**Zfpm2 (Zinc finger protein ZFPM2) in Mus musculus**

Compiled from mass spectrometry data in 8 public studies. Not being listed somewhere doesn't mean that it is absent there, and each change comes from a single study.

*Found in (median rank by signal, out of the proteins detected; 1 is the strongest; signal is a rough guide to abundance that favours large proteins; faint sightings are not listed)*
- ovary — no. 3800 of 7900 (1 study)
- embryonic fibroblasts — no. 4900 of 7700 (1 study)
- brain — no. 5600 of 9400 (1 study)

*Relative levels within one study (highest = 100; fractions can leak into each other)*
- cerebellum 100, hippocampus 34, septum 30, tectum 28

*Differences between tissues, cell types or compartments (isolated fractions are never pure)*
- Mus musculus | cerebellum vs frontal cortex | 3.6-fold higher (n=8)

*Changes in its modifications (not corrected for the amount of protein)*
- S434 phosphorylation (Q8CCH7): mouse 3T3-L1 adipocytes differentiated in culture | TNF vs untreated, both insulin-stimulated | 3.8-fold higher (n=4)
- S472 phosphorylation (Q8CCH7): ULK1/ULK2 double knockout mouse embryonic fibroblasts | HBSS starvation (1 h) vs fed DMEM, in ULK1-re-expressing cells | 1.9-fold higher (n=5)
- S472+S476 phosphorylation (Q8CCH7): hippocampus of 4-week-old mice | TrkC D240A;D242A knock-in vs wild type | 1.4-fold higher (n=4)
- S475 phosphorylation (Q8CCH7): hippocampus of adult male C57BL/6N mice | pilocarpine-induced status epilepticus vs mock treatment, both 24 h after, diazepam given to both | 1.4-fold lower (n=4)
- S476 phosphorylation (Q8CCH7): hippocampus of adult male C57BL/6N mice | pilocarpine-induced status epilepticus vs mock treatment, both 24 h after, diazepam given to both | 1.4-fold lower (n=4)
- S581 phosphorylation (Q8CCH7): mouse 3T3-L1 adipocytes differentiated in culture | TNF vs untreated, both insulin-stimulated | 2.2-fold higher (n=4)
- S581 phosphorylation (Q8CCH7): mouse 3T3-L1 adipocytes differentiated in culture | TNF vs untreated, both unstimulated | 2.1-fold higher (n=4)
- S900 phosphorylation (Q8CCH7): ULK1/ULK2 double knockout mouse embryonic fibroblasts | HBSS starvation (1 h) vs fed DMEM, in ULK1-re-expressing cells | 1.6-fold higher (n=5)